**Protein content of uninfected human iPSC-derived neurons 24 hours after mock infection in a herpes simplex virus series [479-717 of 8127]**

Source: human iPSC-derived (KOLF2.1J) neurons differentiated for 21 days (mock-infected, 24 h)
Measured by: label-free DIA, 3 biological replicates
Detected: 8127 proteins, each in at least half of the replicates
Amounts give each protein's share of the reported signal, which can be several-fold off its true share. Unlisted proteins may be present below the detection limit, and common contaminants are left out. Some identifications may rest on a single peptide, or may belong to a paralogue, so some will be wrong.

gene	protein_id	name	share (%)
RPL11	P62913	Large ribosomal subunit protein uL5	0.03
HNRNPH3	P31942	Heterogeneous nuclear ribonucleoprotein H3	0.03
SUCLA2	Q9P2R7	Succinate--CoA ligase [ADP-forming] subunit beta, mitochondrial	0.03
ATP5F1E/ATP5F1EP2	P56381	ATP synthase F(1) complex subunit epsilon, mitochondrial	0.03
EIF4A3	P38919	Eukaryotic initiation factor 4A-III	0.03
TALDO1	P37837	Transaldolase	0.029
DDAH2	O95865	Putative hydrolase DDAH2	0.029
SNRPD2	P62316	Small nuclear ribonucleoprotein Sm D2	0.029
RPL17	P18621	Large ribosomal subunit protein uL22	0.029
OTUB1	Q96FW1	Ubiquitin thioesterase OTUB1	0.029
RALY	Q9UKM9	RNA-binding protein Raly	0.029
ATAT1	Q5SQI0	Alpha-tubulin N-acetyltransferase 1	0.029
TMED10	P49755	Transmembrane emp24 domain-containing protein 10	0.029
ACTN4	O43707	Alpha-actinin-4	0.029
CPNE1	Q99829	Copine-1	0.029
ATP5ME	P56385	ATP synthase F(0) complex subunit e, mitochondrial	0.029
HSP90AB4P	Q58FF6	Putative heat shock protein HSP 90-beta 4	0.029
OXCT1	P55809	Succinyl-CoA:3-ketoacid coenzyme A transferase 1, mitochondrial	0.029
HNRNPAB	Q99729	Heterogeneous nuclear ribonucleoprotein A/B	0.029
DARS1	P14868	Aspartate--tRNA ligase, cytoplasmic	0.029
PSMC5	P62195	26S proteasome regulatory subunit 8	0.028
MARS1	P56192	Methionine--tRNA ligase, cytoplasmic	0.028
ELAVL2	Q12926	ELAV-like protein 2	0.028
U2AF2	P26368	Splicing factor U2AF 65 kDa subunit	0.028
YARS1	P54577	Tyrosine--tRNA ligase, cytoplasmic	0.028
RPS6	P62753	Small ribosomal subunit protein eS6	0.028
SLC25A24	Q6NUK1	Mitochondrial adenyl nucleotide antiporter SLC25A24	0.028
PPP1R7	Q15435	Protein phosphatase 1 regulatory subunit 7	0.028
CORO1A	P31146	Coronin-1A	0.028
SLC25A1	P53007	Tricarboxylate transport protein, mitochondrial	0.028
PRPS1L1/PRPS2/PRPS1	P21108	Ribose-phosphate pyrophosphokinase 3	0.028
PSMB6	P28072	Proteasome subunit beta type-6	0.028
ANK2	Q01484	Ankyrin-2	0.028
RUVBL2	Q9Y230	RuvB-like 2	0.028
NAGK	Q9UJ70	N-acetyl-D-glucosamine kinase	0.028
ELAVL1	Q15717	ELAV-like protein 1	0.028
SNRNP70	P08621	U1 small nuclear ribonucleoprotein 70 kDa	0.028
HAGH	Q16775	Hydroxyacylglutathione hydrolase, mitochondrial	0.028
SURF4	O15260	Surfeit locus protein 4	0.028
PSMC6	P62333	26S proteasome regulatory subunit 10B	0.028
ATP6V0A1	Q93050	V-type proton ATPase 116 kDa subunit a 1	0.027
SSB	P05455	Lupus La protein	0.027
SEPTIN6	Q14141	Septin-6	0.027
SLC3A2	P08195	Amino acid transporter heavy chain SLC3A2	0.027
SLC25A12	O75746	Electrogenic aspartate/glutamate antiporter SLC25A12, mitochondrial	0.027
ATIC	P31939	Bifunctional purine biosynthesis protein ATIC	0.027
ATP6V1H	Q9UI12	V-type proton ATPase subunit H	0.027
ZC2HC1A	Q96GY0	Zinc finger C2HC domain-containing protein 1A	0.027
PRAF2	O60831	PRA1 family protein 2	0.027
FARSB	Q9NSD9	Phenylalanine--tRNA ligase beta subunit	0.027
RPL34	P49207	Large ribosomal subunit protein eL34	0.027
CALM3/CALM1/CALM2	P0DP25	Calmodulin-3	0.027
WARS1	P23381	Tryptophan--tRNA ligase, cytoplasmic	0.027
PSMA3	P25788	Proteasome subunit alpha type-3	0.027
RPS20	P60866	Small ribosomal subunit protein uS10	0.027
KIF2A	O00139	Kinesin-like protein KIF2A	0.027
PPA2	Q9H2U2	Inorganic pyrophosphatase 2, mitochondrial	0.027
ACP1	P24666	Low molecular weight phosphotyrosine protein phosphatase	0.027
AASDHPPT	Q9NRN7	L-aminoadipate-semialdehyde dehydrogenase-phosphopantetheinyl transferase	0.027
CTSB	P07858	Cathepsin B	0.027
SNAP91	O60641	Clathrin coat assembly protein AP180	0.027
RUVBL1	Q9Y265	RuvB-like 1	0.027
PSMB4	P28070	Proteasome subunit beta type-4	0.026
CTTN	Q14247	Src substrate cortactin	0.026
ATP6V1C1	P21283	V-type proton ATPase subunit C 1	0.026
ECHS1	P30084	Enoyl-CoA hydratase, mitochondrial	0.026
CRABP2	P29373	Cellular retinoic acid-binding protein 2	0.026
LRRC47	Q8N1G4	Leucine-rich repeat-containing protein 47	0.026
DDX1	Q92499	ATP-dependent RNA helicase DDX1	0.026
NARS1	O43776	Asparagine--tRNA ligase, cytoplasmic	0.026
TOMM70	O94826	Mitochondrial import receptor subunit TOM70	0.026
TRA2B	P62995	Transformer-2 protein homolog beta	0.026
NDUFS3	O75489	NADH dehydrogenase [ubiquinone] iron-sulfur protein 3, mitochondrial	0.026
APMAP	Q9HDC9	Adipocyte plasma membrane-associated protein	0.026
IARS1	P41252	Isoleucine--tRNA ligase, cytoplasmic	0.025
CORO1B	Q9BR76	Coronin-1B	0.025
CAT	P04040	Catalase	0.025
MAPK8	P45983	Mitogen-activated protein kinase 8	0.025
NAP1L1	P55209	Nucleosome assembly protein 1-like 1	0.025
ARL8B	Q9NVJ2	ADP-ribosylation factor-like protein 8B	0.025
RAB5B	P61020	Ras-related protein Rab-5B	0.025
PAK2	Q13177	Serine/threonine-protein kinase PAK 2	0.025
CNTFR	P26992	Ciliary neurotrophic factor receptor subunit alpha	0.025
MAP4	P27816	Microtubule-associated protein 4	0.025
NDUFA13	Q9P0J0	NADH dehydrogenase [ubiquinone] 1 alpha subcomplex subunit 13	0.025
GNAS	P63092	Guanine nucleotide-binding protein G(s) subunit alpha isoforms short	0.025
LASP1	Q14847	LIM and SH3 domain protein 1	0.025
LRRC59	Q96AG4	Leucine-rich repeat-containing protein 59	0.025
CSE1L	P55060	Exportin-2	0.025
PSMB7	Q99436	Proteasome subunit beta type-7	0.024
CAMK2B	Q13554	Calcium/calmodulin-dependent protein kinase type II subunit beta	0.024
NNT	Q13423	NAD(P) transhydrogenase, mitochondrial	0.024
SNRPG/SNRPGP15	P62308	Small nuclear ribonucleoprotein G	0.024
RNH1	P13489	Ribonuclease inhibitor	0.024
CTPS1/CTPS2	P17812	CTP synthase 1	0.024
RAB18	Q9NP72	Ras-related protein Rab-18	0.024
GAP43	P17677	Neuromodulin	0.024
RTCB	Q9Y3I0	RNA-splicing ligase RtcB homolog	0.024
NDUFA9	Q16795	NADH dehydrogenase [ubiquinone] 1 alpha subcomplex subunit 9, mitochondrial	0.024
EIF4A2	Q14240	Eukaryotic initiation factor 4A-II	0.024
MARCKS	P29966	Myristoylated alanine-rich C-kinase substrate	0.024
GDAP1	Q8TB36	Ganglioside-induced differentiation-associated protein 1	0.024
TMOD2	Q9NZR1	Tropomodulin-2	0.024
ATP8A1	Q9Y2Q0	Phospholipid-transporting ATPase IA	0.024
MAPK1	P28482	Mitogen-activated protein kinase 1	0.024
NCDN	Q9UBB6	Neurochondrin	0.024
HMGA1	P17096	High mobility group protein HMG-I/HMG-Y	0.024
PSMD12	O00232	26S proteasome non-ATPase regulatory subunit 12	0.024
ENOPH1	Q9UHY7	Enolase-phosphatase E1	0.024
TOMM40	O96008	Mitochondrial import receptor subunit TOM40 homolog	0.024
PDHB	P11177	Pyruvate dehydrogenase E1 component subunit beta, mitochondrial	0.024
SND1	Q7KZF4	Staphylococcal nuclease domain-containing protein 1	0.024
PRKDC	P78527	DNA-dependent protein kinase catalytic subunit	0.023
CASP6	P55212	Caspase-6	0.023
HADHA	P40939	Trifunctional enzyme subunit alpha, mitochondrial	0.023
SLC25A13	Q9UJS0	Electrogenic aspartate/glutamate antiporter SLC25A13, mitochondrial	0.023
RAB6B	Q9NRW1	Ras-related protein Rab-6B	0.023
FN3K	Q9H479	Fructosamine-3-kinase	0.023
CLASP2	O75122	CLIP-associating protein 2	0.023
ATP2B1/ATP2B4	P20020	Plasma membrane calcium-transporting ATPase 1	0.023
NUTF2	P61970	Nuclear transport factor 2	0.023
VARS1	P26640	Valine--tRNA ligase	0.023
P4HB	P07237	Protein disulfide-isomerase	0.023
TNPO1	Q92973	Transportin-1	0.023
CSK	P41240	Tyrosine-protein kinase CSK	0.023
VPS26A	O75436	Vacuolar protein sorting-associated protein 26A	0.023
SCCPDH	Q8NBX0	Saccharopine dehydrogenase-like oxidoreductase	0.022
FYN/SRC/YES1	P06241	Tyrosine-protein kinase Fyn	0.022
GNAZ	P19086	Guanine nucleotide-binding protein G(z) subunit alpha	0.022
TMEM167A	Q8TBQ9	Protein kish-A	0.022
VPS4A	Q9UN37	Vacuolar protein sorting-associated protein 4A	0.022
G6PD	P11413	Glucose-6-phosphate 1-dehydrogenase	0.022
PSMD14	O00487	26S proteasome non-ATPase regulatory subunit 14	0.022
CNN3	Q15417	Calponin-3	0.022
ERP29	P30040	Endoplasmic reticulum resident protein 29	0.022
ALYREF	Q86V81	THO complex subunit 4	0.022
SEC22B	O75396	Vesicle-trafficking protein SEC22b	0.022
FKBP4	Q02790	Peptidyl-prolyl cis-trans isomerase FKBP4	0.022
FABP3	P05413	Fatty acid-binding protein, heart	0.022
UQCRC1	P31930	Cytochrome b-c1 complex subunit 1, mitochondrial	0.022
PPP3CB/PPP3CA/PPP3CC	P16298	Serine/threonine-protein phosphatase 2B catalytic subunit beta isoform	0.022
IGF2BP3	O00425	Insulin-like growth factor 2 mRNA-binding protein 3	0.022
TXNL1	O43396	Thioredoxin-like protein 1	0.022
PSMD3	O43242	26S proteasome non-ATPase regulatory subunit 3	0.022
COX4I1	P13073	Cytochrome c oxidase subunit 4 isoform 1, mitochondrial	0.022
AARS1	P49588	Alanine--tRNA ligase, cytoplasmic	0.022
RAB33B	Q9H082	Ras-related protein Rab-33B	0.022
SEPTIN2	Q15019	Septin-2	0.022
HSPH1	Q92598	Heat shock protein 105 kDa	0.022
NOP58	Q9Y2X3	Nucleolar protein 58	0.022
GSTO1	P78417	Glutathione S-transferase omega-1	0.022
AKR1E2	Q96JD6	1,5-anhydro-D-fructose reductase	0.022
NPTN	Q9Y639	Neuroplastin	0.021
PRKAR2A	P13861	cAMP-dependent protein kinase type II-alpha regulatory subunit	0.021
RPS19	P39019	Small ribosomal subunit protein eS19	0.021
FDFT1	P37268	Squalene synthase	0.021
HINT1	P49773	Adenosine 5'-monophosphoramidase HINT1	0.021
PPME1	Q9Y570	Protein phosphatase methylesterase 1	0.021
SFXN1	Q9H9B4	Sideroflexin-1	0.021
APRT	P07741	Adenine phosphoribosyltransferase	0.021
CYFIP2	Q96F07	Cytoplasmic FMR1-interacting protein 2	0.021
PREP	P48147	Prolyl endopeptidase	0.021
NACA	E9PAV3	Nascent polypeptide-associated complex subunit alpha, muscle-specific form	0.021
LRPPRC	P42704	Leucine-rich PPR motif-containing protein, mitochondrial	0.021
UBE2M	P61081	NEDD8-conjugating enzyme Ubc12	0.021
RPL8	P62917	Large ribosomal subunit protein uL2	0.021
BLVRA	P53004	Biliverdin reductase A	0.021
TARS3/TARS1	A2RTX5	Threonine--tRNA ligase 2, cytoplasmic	0.021
PSMB3	P49720	Proteasome subunit beta type-3	0.021
DLD	P09622	Dihydrolipoyl dehydrogenase, mitochondrial	0.021
SPTAN1	Q13813	Spectrin alpha chain, non-erythrocytic 1	0.021
DHX15	O43143	ATP-dependent RNA helicase DHX15	0.021
GSTM3	P21266	Glutathione S-transferase Mu 3	0.021
DTD1	Q8TEA8	D-aminoacyl-tRNA deacylase 1	0.021
PAK1	Q13153	Serine/threonine-protein kinase PAK 1	0.021
CRIP2	P52943	Cysteine-rich protein 2	0.021
TOP2B	Q02880	DNA topoisomerase 2-beta	0.021
EIF4G2	P78344	Eukaryotic translation initiation factor 4 gamma 2	0.021
ANP32B	Q92688	Acidic leucine-rich nuclear phosphoprotein 32 family member B	0.021
PSMD13	Q9UNM6	26S proteasome non-ATPase regulatory subunit 13	0.021
XPO1	O14980	Exportin-1	0.021
PLXNA4	Q9HCM2	Plexin-A4	0.021
SLC25A22	Q9H936	Mitochondrial glutamate carrier 1	0.021
RPS27L/RPS27	Q71UM5	Ribosomal protein eS27-like	0.021
CORO2B	Q9UQ03	Coronin-2B	0.021
CASP3	P42574	Caspase-3	0.02
PA2G4	Q9UQ80	Proliferation-associated protein 2G4	0.02
ATP1B3	P54709	Sodium/potassium-transporting ATPase subunit beta-3	0.02
PLCG1	P19174	1-phosphatidylinositol 4,5-bisphosphate phosphodiesterase gamma-1	0.02
HSPA12B	Q96MM6	Heat shock 70 kDa protein 12B	0.02
ATP6V1G1	O75348	V-type proton ATPase subunit G 1	0.02
PDIA4	P13667	Protein disulfide-isomerase A4	0.02
CTNNA2/CTNNA1	P26232	Catenin alpha-2	0.02
UBE2V1	Q13404	Ubiquitin-conjugating enzyme E2 variant 1	0.02
PRMT5	O14744	Protein arginine N-methyltransferase 5	0.02
MYADM	Q96S97	Myeloid-associated differentiation marker	0.02
NDUFS7	O75251	NADH dehydrogenase [ubiquinone] iron-sulfur protein 7, mitochondrial	0.02
PPP2R5D	Q14738	Serine/threonine-protein phosphatase 2A 56 kDa regulatory subunit delta isoform	0.02
MCTS1	Q9ULC4	Malignant T-cell-amplified sequence 1	0.02
CFL2	Q9Y281	Cofilin-2	0.02
SFXN3	Q9BWM7	Sideroflexin-3	0.02
NECAP1	Q8NC96	Adaptin ear-binding coat-associated protein 1	0.02
SSR4	P51571	Translocon-associated protein subunit delta	0.02
NDUFB10	O96000	NADH dehydrogenase [ubiquinone] 1 beta subcomplex subunit 10	0.02
HDGF	P51858	Hepatoma-derived growth factor	0.02
XPNPEP1	Q9NQW7	Xaa-Pro aminopeptidase 1	0.02
PSMB1	P20618	Proteasome subunit beta type-1	0.02
ME2	P23368	NAD-dependent malic enzyme, mitochondrial	0.02
PSMD1	Q99460	26S proteasome non-ATPase regulatory subunit 1	0.02
RPS17	P08708	Small ribosomal subunit protein eS17	0.02
PAICS	P22234	Bifunctional phosphoribosylaminoimidazole carboxylase/phosphoribosylaminoimidazole succinocarboxamide synthetase	0.019
PLPPR1	Q8TBJ4	Phospholipid phosphatase-related protein type 1	0.019
HDHD2	Q9H0R4	Haloacid dehalogenase-like hydrolase domain-containing protein 2	0.019
NDUFS1	P28331	NADH-ubiquinone oxidoreductase 75 kDa subunit, mitochondrial	0.019
SRM	P19623	Spermidine synthase	0.019
EIF3CL/EIF3C	B5ME19	Eukaryotic translation initiation factor 3 subunit C-like protein	0.019
AHSA1	O95433	Activator of 90 kDa heat shock protein ATPase homolog 1	0.019
PPP1CB	P62140	Serine/threonine-protein phosphatase PP1-beta catalytic subunit	0.019
RPN2	P04844	Dolichyl-diphosphooligosaccharide--protein glycosyltransferase subunit 2	0.019
CMAS	Q8NFW8	N-acylneuraminate cytidylyltransferase	0.019
OGDH	Q02218	2-oxoglutarate dehydrogenase complex component E1	0.019
NDUFS2	O75306	NADH dehydrogenase [ubiquinone] iron-sulfur protein 2, mitochondrial	0.019
DDX6	P26196	Probable ATP-dependent RNA helicase DDX6	0.019
MPDU1	O75352	Mannose-P-dolichol utilization defect 1 protein	0.019
PSMA2	P25787	Proteasome subunit alpha type-2	0.019
MAP2K6	P52564	Dual specificity mitogen-activated protein kinase kinase 6	0.019
SNRPB	P14678	Small nuclear ribonucleoprotein-associated proteins B and B'	0.019
TOMM22	Q9NS69	Mitochondrial import receptor subunit TOM22 homolog	0.019
GART	P22102	Trifunctional purine biosynthetic protein adenosine-3	0.019
SV2A	Q7L0J3	Synaptic vesicle glycoprotein 2A	0.019
EHD3/EHD1	Q9NZN3	EH domain-containing protein 3	0.019
DDX3X/DDX3Y	O00571	ATP-dependent RNA helicase DDX3X	0.019
GSK3A/GSK3B	P49840	Glycogen synthase kinase-3 alpha	0.019
GPHN	Q9NQX3	Gephyrin	0.019
CADPS	Q9ULU8	Calcium-dependent secretion activator 1	0.019
CASK	O14936	Peripheral plasma membrane protein CASK	0.019
FARSA	Q9Y285	Phenylalanine--tRNA ligase alpha subunit	0.019
NDUFA4	O00483	Cytochrome c oxidase subunit NDUFA4	0.019
SERBP1	Q8NC51	SERPINE1 mRNA-binding protein 1	0.019